Title: RPS17C – Small ribosomal subunit protein eS17x in Arabidopsis thaliana

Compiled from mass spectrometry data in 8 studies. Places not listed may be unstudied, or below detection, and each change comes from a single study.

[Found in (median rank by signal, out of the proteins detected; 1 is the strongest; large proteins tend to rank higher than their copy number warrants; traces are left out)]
  rosette	no. 2400 of 4600 (2 studies, 1100 to 3700)
  root	no. 3200 of 7600 (3 studies, 2800 to 4200)
  whole plant	no. 6600 of 10000 (1 study)

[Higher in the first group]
  carbon starvation vs control with carbon, in atg8 nine-gene mutant — Arabidopsis thaliana plants — 2.1x (n=4)

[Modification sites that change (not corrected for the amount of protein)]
  K19 ubiquitination (K-ε-GG) (Q9SQZ1): dexamethasone (10 µM, 6 h, VND7 induction) vs mock, in VND7-VP16-GR line — 10-day-old Arabidopsis thaliana seedlings — quantified only in VND7 DEX (n=4)
  K72 ubiquitination (K-ε-GG) (Q9SQZ1): dexamethasone (10 µM, 6 h, VND7 induction) vs mock, in VND7-VP16-GR line — 10-day-old Arabidopsis thaliana seedlings — 2.6x lower (n=4)